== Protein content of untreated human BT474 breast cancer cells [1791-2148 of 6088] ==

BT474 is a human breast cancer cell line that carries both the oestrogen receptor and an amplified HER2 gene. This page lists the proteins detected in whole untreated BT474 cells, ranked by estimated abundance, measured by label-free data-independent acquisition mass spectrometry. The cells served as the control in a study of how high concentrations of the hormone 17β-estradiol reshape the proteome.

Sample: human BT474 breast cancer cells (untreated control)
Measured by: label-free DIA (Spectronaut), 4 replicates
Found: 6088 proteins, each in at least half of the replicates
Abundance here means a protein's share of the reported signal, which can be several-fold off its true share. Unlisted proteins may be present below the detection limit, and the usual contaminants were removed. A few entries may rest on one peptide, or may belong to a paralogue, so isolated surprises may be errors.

SMC4 [Q9NTJ3]: 80 ppm; ATP6V1H [Q9UI12]: 80 ppm; LRSAM1 [Q6UWE0]: 80 ppm; PDLIM7 [Q9NR12]: 80 ppm; ZW10 [O43264]: 80 ppm; PRKRA [O75569]: 80 ppm; DGKQ [P52824]: 80 ppm; PPP2R5D [Q14738]: 79 ppm; PNPO [Q9NVS9]: 79 ppm; SMG8 [Q8ND04]: 79 ppm; NUDT16 [Q96DE0]: 79 ppm; CPOX [P36551]: 79 ppm; ME2 [P23368]: 79 ppm; KDM2A [Q9Y2K7]: 79 ppm; FBXO3 [Q9UK99]: 79 ppm; WDR70 [Q9NW82]: 79 ppm; YTHDF1 [Q9BYJ9]: 79 ppm; RCOR1 [Q9UKL0]: 79 ppm; ILKAP [Q9H0C8]: 79 ppm; WDR82 [Q6UXN9]: 79 ppm; LARS2 [Q15031]: 79 ppm; BCAS2 [O75934]: 79 ppm; SPRYD4 [Q8WW59]: 79 ppm; FKBP9 [O95302]: 78 ppm; CTNNBL1 [Q8WYA6]: 78 ppm; DDI2 [Q5TDH0]: 78 ppm; NUDT1 [P36639]: 78 ppm; ABHD10 [Q9NUJ1]: 78 ppm; ARHGAP17 [Q68EM7]: 78 ppm; IDH3G [P51553]: 78 ppm.
NRBP1 [Q9UHY1]: 78 ppm; EPS8L2 [Q9H6S3]: 78 ppm; HS1BP3 [Q53T59]: 78 ppm; RAD21 [O60216]: 78 ppm; COG5 [Q9UP83]: 78 ppm; DYNC1LI1 [Q9Y6G9]: 78 ppm; TIPRL [O75663]: 78 ppm; TPMT [P51580]: 78 ppm; UBE2E2 [Q96LR5]: 77 ppm; HNRNPH3 [P31942]: 77 ppm; LRRFIP1 [Q32MZ4]: 77 ppm; NUDT16L1 [Q9BRJ7]: 77 ppm; GRK2 [P25098]: 77 ppm; PRPF38B [Q5VTL8]: 77 ppm; PDS5A [Q29RF7]: 77 ppm; UNC45A [Q9H3U1]: 77 ppm; DCTN1 [Q14203]: 77 ppm; CRYM [Q14894]: 77 ppm; ACOX1 [Q15067]: 77 ppm; SSU72 [Q9NP77]: 76 ppm; GBF1 [Q92538]: 76 ppm; NAGLU [P54802]: 76 ppm; TRIP11 [Q15643]: 76 ppm; LSM14A [Q8ND56]: 76 ppm; ZC3H14 [Q6PJT7]: 76 ppm; MARK2 [Q7KZI7]: 76 ppm; RAB33A [Q14088]: 76 ppm; SWAP70 [Q9UH65]: 76 ppm; LSM2 [Q9Y333]: 76 ppm; MRPS7 [Q9Y2R9]: 76 ppm.
EXOC1 [Q9NV70]: 76 ppm; POF1B [Q8WVV4]: 76 ppm; FAM50A [Q14320]: 76 ppm; CAPN2 [P17655]: 76 ppm; ARL3 [P36405]: 76 ppm; MYO1B [O43795]: 75 ppm; CASP8 [Q14790]: 75 ppm; STAG2 [Q8N3U4]: 75 ppm; CKS1B [P61024]: 75 ppm; CTSB [P07858]: 75 ppm; NELFCD [Q8IXH7]: 75 ppm; UBE3A [Q05086]: 75 ppm; NDUFAB1 [O14561]: 75 ppm; C11orf68 [Q9H3H3]: 75 ppm; EXOSC4 [Q9NPD3]: 75 ppm; PURB [Q96QR8]: 75 ppm; EPG5 [Q9HCE0]: 75 ppm; PPP2R5E [Q16537]: 75 ppm; LRRK1 [Q38SD2]: 75 ppm; TBCC [Q15814]: 75 ppm; RBM47 [A0AV96]: 75 ppm; TBL1X [O60907]: 75 ppm; SDHAF2 [Q9NX18]: 74 ppm; OGA [O60502]: 74 ppm; RING1 [Q06587]: 74 ppm; NELFB [Q8WX92]: 74 ppm; FBXL18 [Q96ME1]: 74 ppm; TRAF2 [Q12933]: 74 ppm; COG7 [P83436]: 74 ppm; GAR1 [Q9NY12]: 74 ppm.
UBA5 [Q9GZZ9]: 74 ppm; H6PD [O95479]: 74 ppm; RCN1 [Q15293]: 74 ppm; MARK3 [P27448]: 74 ppm; PCNP [Q8WW12]: 74 ppm; CNOT3 [O75175]: 74 ppm; STK24 [Q9Y6E0]: 74 ppm; GMPPA [Q96IJ6]: 74 ppm; CNN3 [Q15417]: 74 ppm; MRPL19 [P49406]: 74 ppm; CRYBG1 [Q9Y4K1]: 73 ppm; CHORDC1 [Q9UHD1]: 73 ppm; ADGB [Q8N7X0]: 73 ppm; QPRT [Q15274]: 73 ppm; PHAX [Q9H814]: 73 ppm; HDGFL2 [Q7Z4V5]: 73 ppm; MRPS27 [Q92552]: 73 ppm; SEC24A [O95486]: 73 ppm; LARP4 [Q71RC2]: 73 ppm; GID8 [Q9NWU2]: 73 ppm; MFN2 [O95140]: 73 ppm; QNG1 [Q5T6V5]: 73 ppm; SUPT6H [Q7KZ85]: 73 ppm; LIG1 [P18858]: 72 ppm; SAR1A [Q9NR31]: 72 ppm; TYMS [P04818]: 72 ppm; DCTN4 [Q9UJW0]: 72 ppm; WBP11 [Q9Y2W2]: 72 ppm; CDC42BPG [Q6DT37]: 72 ppm; COG2 [Q14746]: 72 ppm.
OGT [O15294]: 72 ppm; SPAG9 [O60271]: 72 ppm; POLR2A [P24928]: 72 ppm; PITHD1 [Q9GZP4]: 72 ppm; CUTA [O60888]: 72 ppm; DNAJB11 [Q9UBS4]: 72 ppm; LRRC40 [Q9H9A6]: 72 ppm; KMT2A [Q03164]: 72 ppm; MDP1 [Q86V88]: 72 ppm; MAPRE3 [Q9UPY8]: 72 ppm; CUL1 [Q13616]: 72 ppm; SNF8 [Q96H20]: 72 ppm; KDM3B [Q7LBC6]: 71 ppm; GOSR1 [O95249]: 71 ppm; GLTP [Q9NZD2]: 71 ppm; PICALM [Q13492]: 71 ppm; VPS28 [Q9UK41]: 71 ppm; DDX56 [Q9NY93]: 71 ppm; TRAPPC4 [Q9Y296]: 71 ppm; QTRT1 [Q9BXR0]: 71 ppm; EXOSC2 [Q13868]: 71 ppm; DBR1 [Q9UK59]: 71 ppm; DKC1 [O60832]: 71 ppm; COASY [Q13057]: 71 ppm; RWDD4 [Q6NW29]: 71 ppm; SKIC8 [Q9GZS3]: 71 ppm; BCAP31 [P51572]: 71 ppm; MTREX [P42285]: 71 ppm; PTRHD1 [Q6GMV3]: 71 ppm; RAB1A [P62820]: 71 ppm.
ELOF1 [P60002]: 71 ppm; SF3B5 [Q9BWJ5]: 71 ppm; CARS1 [P49589]: 71 ppm; STRBP [Q96SI9]: 71 ppm; PIK3C2B [O00750]: 71 ppm; MIX23 [Q4VC31]: 71 ppm; NOP58 [Q9Y2X3]: 71 ppm; HMBS [P08397]: 70 ppm; CTU1 [Q7Z7A3]: 70 ppm; SERPINB1 [P30740]: 70 ppm; BPHL [Q86WA6]: 70 ppm; CTNND1 [O60716]: 70 ppm; H3-7 [Q5TEC6]: 70 ppm; APIP [Q96GX9]: 70 ppm; PDLIM3 [Q53GG5]: 70 ppm; POLA2 [Q14181]: 70 ppm; REXO2 [Q9Y3B8]: 70 ppm; NAT1 [P18440]: 70 ppm; ABCC6 [O95255]: 70 ppm; EXOSC6 [Q5RKV6]: 70 ppm; DAP3 [P51398]: 70 ppm; BROX [Q5VW32]: 70 ppm; AP3M1 [Q9Y2T2]: 70 ppm; ZC3HAV1 [Q7Z2W4]: 70 ppm; CDK5 [Q00535]: 70 ppm; OVCA2 [Q8WZ82]: 70 ppm; POLR2C [P19387]: 70 ppm; THTPA [Q9BU02]: 70 ppm; RPL38 [P63173]: 70 ppm; NCBP1 [Q09161]: 70 ppm.
LZTS2 [Q9BRK4]: 69 ppm; LONP2 [Q86WA8]: 69 ppm; CISD3 [P0C7P0]: 69 ppm; USP11 [P51784]: 69 ppm; TBCE [Q15813]: 69 ppm; TOM1L2 [Q6ZVM7]: 69 ppm; MTHFD1L [Q6UB35]: 69 ppm; H1-0 [P07305]: 69 ppm; PRKCI [P41743]: 69 ppm; POLR1C [O15160]: 69 ppm; PKLR [P30613]: 69 ppm; RNF40 [O75150]: 69 ppm; DNAJC2 [Q99543]: 69 ppm; CTSA [P10619]: 69 ppm; KIAA1217 [Q5T5P2]: 69 ppm; OSBPL9 [Q96SU4]: 69 ppm; RRP12 [Q5JTH9]: 69 ppm; GBA1 [P04062]: 69 ppm; UBQLN1 [Q9UMX0]: 68 ppm; RALY [Q9UKM9]: 68 ppm; NEDD4L [Q96PU5]: 68 ppm; FAHD2A [Q96GK7]: 68 ppm; NUDT4B [A0A024RBG1]: 68 ppm; STAM2 [O75886]: 68 ppm; RNMT [O43148]: 68 ppm; SH3GLB2 [Q9NR46]: 68 ppm; METTL21A [Q8WXB1]: 68 ppm; MRPL17 [Q9NRX2]: 68 ppm; UBE2R2 [Q712K3]: 68 ppm; CC2D1A [Q6P1N0]: 68 ppm.
UBXN1 [Q04323]: 68 ppm; WIPF2 [Q8TF74]: 68 ppm; ASF1B [Q9NVP2]: 68 ppm; TRAPPC8 [Q9Y2L5]: 68 ppm; ARF6 [P62330]: 68 ppm; SH3BGRL2 [Q9UJC5]: 68 ppm; PPP4R2 [Q9NY27]: 68 ppm; INTS3 [Q68E01]: 67 ppm; DSG2 [Q14126]: 67 ppm; RAB9A [P51151]: 67 ppm; PFAS [O15067]: 67 ppm; ARIH1 [Q9Y4X5]: 67 ppm; SNX9 [Q9Y5X1]: 67 ppm; NEMF [O60524]: 67 ppm; CORO1C [Q9ULV4]: 67 ppm; BID [P55957]: 67 ppm; NUP54 [Q7Z3B4]: 67 ppm; GLRX5 [Q86SX6]: 67 ppm; GSTT1 [P30711]: 67 ppm; LCMT1 [Q9UIC8]: 67 ppm; WTAP [Q15007]: 67 ppm; EIF2S2 [P20042]: 67 ppm; MESD [Q14696]: 67 ppm; CMYA5 [Q8N3K9]: 67 ppm; PKN1 [Q16512]: 66 ppm; MSRB2 [Q9Y3D2]: 66 ppm; NHLRC2 [Q8NBF2]: 66 ppm; TRIM65 [Q6PJ69]: 66 ppm; PRKY/PRKX [O43930]: 66 ppm; SRRM1 [Q8IYB3]: 66 ppm.
HTT [P42858]: 66 ppm; SHTN1 [A0MZ66]: 66 ppm; LMAN1 [P49257]: 66 ppm; NUP58 [Q9BVL2]: 66 ppm; FAH [P16930]: 66 ppm; TP53RK [Q96S44]: 66 ppm; C12orf57 [Q99622]: 66 ppm; TFB1M [Q8WVM0]: 66 ppm; USP15 [Q9Y4E8]: 66 ppm; PTPN2 [P17706]: 66 ppm; SMARCE1 [Q969G3]: 66 ppm; ARHGEF16 [Q5VV41]: 65 ppm; PTBP3 [O95758]: 65 ppm; KRR1 [Q13601]: 65 ppm; MRTFB [Q9ULH7]: 65 ppm; SLC25A6 [P12236]: 65 ppm; RAB22A [Q9UL26]: 65 ppm; HSD17B8 [Q92506]: 65 ppm; PPIG [Q13427]: 65 ppm; DLG5 [Q8TDM6]: 65 ppm; UBE2H [P62256]: 65 ppm; NHP2 [Q9NX24]: 65 ppm; NBN [O60934]: 65 ppm; NUP107 [P57740]: 65 ppm; WNK1 [Q9H4A3]: 65 ppm; CKAP5 [Q14008]: 64 ppm; BABAM1 [Q9NWV8]: 64 ppm; MIOS [Q9NXC5]: 64 ppm; LSM6 [P62312]: 64 ppm; SLTM [Q9NWH9]: 64 ppm.
MYO1D [O94832]: 64 ppm; SLFN5 [Q08AF3]: 64 ppm; ANKFY1 [Q9P2R3]: 64 ppm; XRN1 [Q8IZH2]: 64 ppm; HERC4 [Q5GLZ8]: 64 ppm; SOD2 [P04179]: 64 ppm; BOLA3 [Q53S33]: 64 ppm; NAGA [P17050]: 64 ppm; PRRC2B [Q5JSZ5]: 64 ppm; SCARB2 [Q14108]: 64 ppm; PPP1R8 [Q12972]: 64 ppm; RIC8A [Q9NPQ8]: 64 ppm; ACAD8 [Q9UKU7]: 64 ppm; NUP214 [P35658]: 64 ppm; IFT27 [Q9BW83]: 64 ppm; DUS1L [Q6P1R4]: 64 ppm; ADPRS [Q9NX46]: 63 ppm; NCBP3 [Q53F19]: 63 ppm; ATP6V1D [Q9Y5K8]: 63 ppm; PAK4 [O96013]: 63 ppm; FXR2 [P51116]: 63 ppm; MAPK13 [O15264]: 63 ppm; PTPN23 [Q9H3S7]: 63 ppm; CUL5 [Q93034]: 63 ppm; MTHFS [P49914]: 63 ppm; BCKDHA [P12694]: 63 ppm; EYS [Q5T1H1]: 63 ppm; USP39 [Q53GS9]: 63 ppm; NFU1 [Q9UMS0]: 63 ppm; AKR1B10 [O60218]: 63 ppm.
PELP1 [Q8IZL8]: 62 ppm; DGUOK [Q16854]: 62 ppm; RANBP3 [Q9H6Z4]: 62 ppm; ZC3H11A [O75152]: 62 ppm; LYPD3 [O95274]: 62 ppm; PRCP [P42785]: 62 ppm; NAA20 [P61599]: 62 ppm; PCCA [P05165]: 62 ppm; VASP [P50552]: 62 ppm; IQGAP2 [Q13576]: 62 ppm; SHMT1 [P34896]: 62 ppm; PPP1R13L [Q8WUF5]: 62 ppm; MRPS16 [Q9Y3D3]: 62 ppm; ELP1 [O95163]: 62 ppm; FTO [Q9C0B1]: 62 ppm; FYCO1 [Q9BQS8]: 62 ppm; LSM1 [O15116]: 61 ppm; RPL39/RPL39P5 [P62891]: 61 ppm; TFB2M [Q9H5Q4]: 61 ppm; TSC2 [P49815]: 61 ppm; NDRG1 [Q92597]: 61 ppm; GLYR1 [Q49A26]: 61 ppm; GYS1 [P13807]: 61 ppm; FNTA [P49354]: 61 ppm; ARHGEF1 [Q92888]: 61 ppm; SARS2 [Q9NP81]: 61 ppm; NUP88 [Q99567]: 61 ppm; MRPS17 [Q9Y2R5]: 60 ppm; NAPG [Q99747]: 60 ppm; ARF5 [P84085]: 60 ppm.
NCAPH [Q15003]: 60 ppm; HTATSF1 [O43719]: 60 ppm; PPP4R3B [Q5MIZ7]: 60 ppm; TOLLIP [Q9H0E2]: 60 ppm; TERF2 [Q15554]: 60 ppm; ERP44 [Q9BS26]: 60 ppm; NUP155 [O75694]: 60 ppm; PHYHIP [Q92561]: 60 ppm; INTS11 [Q5TA45]: 60 ppm; NUP160 [Q12769]: 60 ppm; TRO [Q12816]: 60 ppm; UBE2C [O00762]: 60 ppm; FNBP1L [Q5T0N5]: 60 ppm; ELP2 [Q6IA86]: 60 ppm; SRP19 [P09132]: 60 ppm; CDK11B [P21127]: 60 ppm; NR2C2AP [Q86WQ0]: 60 ppm; SETD7 [Q8WTS6]: 60 ppm; SIN3A [Q96ST3]: 60 ppm; SEC24D [O94855]: 60 ppm; MMS19 [Q96T76]: 60 ppm; VPS50 [Q96JG6]: 59 ppm; LIN7C [Q9NUP9]: 59 ppm; MRPL22 [Q9NWU5]: 59 ppm; CRNKL1 [Q9BZJ0]: 59 ppm; TSG101 [Q99816]: 59 ppm; BLOC1S2 [Q6QNY1]: 59 ppm; XPNPEP1 [Q9NQW7]: 59 ppm.